Danio rerio pdia6 Protein disulfide-isomerase A6 [Q803F3]

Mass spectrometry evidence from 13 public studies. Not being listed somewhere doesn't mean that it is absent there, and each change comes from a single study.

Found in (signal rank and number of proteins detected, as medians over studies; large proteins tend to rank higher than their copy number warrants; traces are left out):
- PAC2 cells [rank 170 of 6400 (1 study)]
- sperm [rank 390 of 4700 (1 study)]
- atrium [rank 540 of 5300 (1 study)]
- gut [rank 180 of 480 (1 study)]
- testis [rank 280 of 1100 (1 study)]
- larval trunk [rank 640 of 5700 (1 study)]
- liver [rank 490 of 3000 (2 studies, 390 to 580)]
- ventricle [rank 650 of 5000 (1 study)]
- larva [rank 740 of 6000 (1 study)]
- endothelial cells [rank 600 of 2000 (1 study)]
- gastrointestinal tract [rank 690 of 1700 (1 study)]
- heart atrium [rank 560 of 830 (1 study)]
- eye [rank 1100 of 2700 (1 study)]
- embryo [rank 910 of 1500 (1 study)]

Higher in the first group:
- day 18 (early stationary phase) vs day 7 (mid-exponential phase) — zebrafish PAC2 embryonic cell line cultured cells — 1.6x (n=3)